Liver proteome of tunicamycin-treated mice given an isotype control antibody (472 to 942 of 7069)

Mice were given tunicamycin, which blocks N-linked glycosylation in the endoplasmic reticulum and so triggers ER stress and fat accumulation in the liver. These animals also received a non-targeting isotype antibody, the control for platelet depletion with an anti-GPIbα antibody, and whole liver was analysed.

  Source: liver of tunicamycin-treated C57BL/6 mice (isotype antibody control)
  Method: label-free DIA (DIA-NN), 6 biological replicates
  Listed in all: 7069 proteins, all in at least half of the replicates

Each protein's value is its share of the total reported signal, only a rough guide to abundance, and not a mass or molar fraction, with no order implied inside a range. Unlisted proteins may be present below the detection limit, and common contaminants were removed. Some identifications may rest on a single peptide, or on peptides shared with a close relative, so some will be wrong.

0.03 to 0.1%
  Aass
  Abcd3
  Acaa1a
  Acad8
  Acot1/Acot2
  Acox2
  Acp1
  Acsl5
  Acsm5
  Acss2
  Actn4/Actn1
  Alad
  Aldh1b1
  Aldh3a2
  Aldh5a1
  Aldoa
  Amacr
  Atp1a1
  Atp1b1
  Atp2a2
  Atp5f1e
  Atp5mj
  Atp5mk
  Baat
  Bckdha
  C3
  Capzb
  Cbs
  Cct2
  Cct3
  Cct8
  Ces2c
  Chdh
  Cmbl
  Cndp2
  Cnpy2
  Coasy
  Copa
  Copb2
  Cox5a
  Cox6b1
  Cpox
  Cpt2
  Cstb
  Ctsb
  Ctsd
  Ctsz
  Cyb5b
  Cyp1a2
  Cyp2a4/Cyp2a5/Cyp2a12
  Cyp2c39/Cyp2c29
  Cyp2c70
  Cyp2f2
  Cyp4a12b/Cyp4a14/Cyp4a12a
  Dars1
  Dcxr
  Ddc
  Ddost
  Ddx17/Ddx5
  Ddx39a/Ddx39b
  Decr2
  Dhfr
  Dhrs1
  Dhrs4
  Dlat
  Dnajb11
  Ech1
  Echdc2
  Echdc3
  Eif3c
  Eif4a1
  Eif6
  Endog
  Eppk1
  Eprs1
  Erp29
  Ethe1
  Fabp2
  Fga
  Fus
  Galk1
  Gatd3
  Gclc
  Glod4
  Glyctk
  Gmppb
  Gnb1/Gnb2
  Grpel1
  Gsr
  Gss
  Gstm4
  Gstt3
  Gys2
  H1-0
  H2bc18/H2bc26
  H3-5/H3c1/H3c2/…
  H6pd
  Hacl1
  Hal
  Hebp1
  Hibch
  Hmgb1
  Hmgcl
  Hnrnpa1
  Hnrnpab
  Hnrnpk
  Hnrnpu
  Hpx
  Hsd17b12
  Iars1
  Immt
  Isoc2a
  Keg1
  Kynu
  Lasp1
  Lgals9
  Lonp1
  Lrrc59
  Manf
  Mccc1
  Mettl26
  Mmut
  Mpst
  Mtarc1
  Mtarc2
  Mtch2
  Nadk2
  Nars1
  Nat8f2/Nat8/Nat8f1
  Ndufa8
  Ndufb10
  Ndufb11
  Ndufs1
  Ndufs2
  Ndufs7
  Ndufs8
  Ndufv2
  Nipsnap3b
  Nsdhl
  Nucb2
  Ogdh
  Ig alpha chain C region (P01878)
  Pcbp1
  Pcyt2
  Pgd
  Pls1/Lcp1/Pls3
  Por
  Psma3
  Psma4
  Psma7
  Psma8/Psma7
  Psmb1
  Psmb4
  Psmb6
  Ptbp1
  Qprt
  Rab1b
  Rab5c/Rab5b/Rab5a
  Rdx
  Rnh1
  Rpl18a
  Rpl23
  Rpl24
  Rpl32
  Rpl34
  Rpl36
  Rpn2
  Rps10
  Rps15
  Rps27/Rps27l
  Sar1b
  Sec14l4
  Sec23a
  Sec61g
  Serbp1
  Serpina1d
  Serpina1e
  Slc25a11
  Slc25a15
  Snd1
  Srsf1
  Srsf3
  Ssr3
  Ssr4
  Sucla2
  Sult1a1
  Sult1d1
  Surf4
  Syncrip
  Taf6l
  Tars1
  Tecr
  Tgm2
  Tmed10
  Tmem14c
  Tmem205
  Ttc38
  Txnl1
  Txnrd1
  Ube2n
  Ugt2a3
  Uqcrb
  Uqcrq
  Urah
  Vdac1
  Vdac2
  Wdr1
  Xdh
  Xylb
  Ywhab

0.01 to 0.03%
  Aadat
  Aars1
  Abcc6
  Abce1
  Acadsb
  Acsl6
  Actg1
  Actn3/Actn4/Actn1/…
  Actr3
  Acy3
  Adgb
  Adhfe1
  Agxt2
  Akr1b1
  Akr1b7/Akr1b8
  Akr1e2
  Aldh3a1/Aldh3a2
  Amdhd1
  Anxa4
  Apeh
  Apex1
  Apoa1
  Arcn1
  Arf6
  Arpc2
  Arpc3
  Arpc5
  Arpc5l
  Atp1a3/Atp1a2/Atp1a1
  Bbox1
  Bcap31
  Blmh
  Bpnt1
  Bsg
  C4bpa
  Ca2
  Cad/Cps1
  Calm1/Calm2/Calm3
  Calu
  Cbr4
  Cct4
  Cct5
  Cct6a
  Cct7
  Cdv3
  Cers2
  Chchd3
  Clpp
  Clta
  Cltb
  Cluh
  Clybl
  Copz1
  Coq9
  Cox7b
  Cox7c
  Cpq
  Cpt1a
  Crot
  Cyp2b10
  Cyp2b19/Cyp2b10
  Cyp2c23
  Cyp2c37/Cyp2c38/Cyp2c39/…
  Cyp2c40
  Cyp2d11
  Cyp2j5
  Cyp3a11
  Cyp3a13
  D1Pas1/Ddx3y/Ddx3x
  Ddi2
  Derl1
  Derl3
  Dnaja3
  Dpp3
  Dpp4
  Dpyd
  Echdc1
  Eef1b
  Eif1a/Eif1ax
  Eif2s1
  Eif3a
  Eif3b
  Eif3e
  Eif4e
  Eif4h
  Eif5
  Erp44
  Fahd2a
  Farsb
  Fdx1
  Fech
  Fkbp1a
  Fkbp4
  Flnb
  Fmo1
  Gamt
  Gcat
  Gckr
  Gclm
  Gfus
  Gk
  Glrx3
  Gnb4/Gnb1/Gnb2
  Gne
  Gorasp2
  Gstm7
  Gulo
  H2ac4/H2ac6/H2ac7/…
  Hdhd3
  Hint2
  Hm13
  Hnrnpc
  Hnrnpd
  Hnrnpf
  Hnrnpm
  Hprt1
  Hsd3b3
  Hsd3b5
  Hspa4
  Htatip2
  Ide
  Idh3a
  Igkv6-17
  Iqgap2
  Iyd
  Jchain
  Kars1
  Khsrp
  Kmo
  Kpnb1
  Ldhd
  Lman2
  Lta4h
  Mccc2
  Mpc1
  Msn/Rdx
  Mup2
  Myh9
  Myl12b/Myl9
  Nampt
  Nans
  Naxe
  Ndufa10
  Ndufa2
  Ndufa7
  Ndufa9
  Ndufb4
  Ndufb5
  Ndufb6
  Ndufc2
  Ndufs5
  Ndufv1
  Nit1
  Nqo2
  Ola1
  Oplah
  Otub1
  Pcbp2
  Pdxk
  Pfkfb2/Pfkfb1
  Phyh
  Pipox
  Pkm/Pklr
  Plin2
  Plpbp
  Pls3
  Pmm2
  Ppa2
  Ppid
  Ppp2cb/Ppp2ca
  Prep
  Prodh
  Psma2
  Psma5
  Psmb2
  Psmb3
  Psmb5
  Psmc1
  Psmc5
  Psmd1
  Psmd11
  Psmd12
  Psmd13
  Psmd3
  Pter
  Pura
  Qars1
  Rab10
  Rab11b/Rab11a
  Rab14
  Rab18
  Rab6a/Rab6b
  Rab7a
  Rac1/Rac2
  Rad23b
  Rap1a/Rap1b
  Rars1
  Rdh11
  Reep6
  Rhoc/Rhoa
  Rpl21
  Rpl30
  Rpl36a
  Rpl38
  Rpl9
  Rplp2
  Rps17
  S100a9
  Samm50
  Sars1
  Sdhc
  Sdhd
  Sec22b
  Sec31a
  Sephs2
  Set
  Sfxn1
  Shpk
  Slc10a1
  Slc25a10
  Slc25a20
  Slc25a22
  Slc27a5
  Slc2a2
  Snrpb
  Snrpd3
  Spcs2
  Srsf2
  Srsf5/Srsf6/Srsf4
  Srsf7
  Ssr1
  St13
  Stt3a
  Sumo2/Sumo3
  Suox
  Tagln2
  Tcp1
  Tdo2
  Thnsl2
  Thrsp
  Tmed2
  Tpmt
  Tpt1
  Ttpa
  Ttr
  Tubb2a/Tubb2b
  Twf1
  Txndc5
  Ube2d3/Ube2d2/Ube2d2b
  Ube2l3
  Ube2v1/Ube2v2
  Ufm1
  Uggt1
  Usp5
  Vapb/Vapa
  Vars1
  Vim
  Vps35
  Wars1
  Ywhah
  Ywhaq